# Drosophila melanogaster Dmel\CG13252 – VWFC domain-containing protein [Q9VPC4]

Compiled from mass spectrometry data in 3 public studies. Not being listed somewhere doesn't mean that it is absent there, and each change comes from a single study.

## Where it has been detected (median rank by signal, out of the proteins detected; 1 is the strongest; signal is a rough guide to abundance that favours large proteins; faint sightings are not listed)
• prepupa	no. 4500 of 6900 (1 study)

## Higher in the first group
• POLγ exonuclease-deficient mtDNA mutator vs tamas wild-type control, in fat body of third instar Drosophila melanogaster larvae: 4.1× (n=4)

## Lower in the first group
• P. entomophila infection (6 h) vs uninfected, in dissected guts of adult male Drosophila melanogaster: 2× (n=5)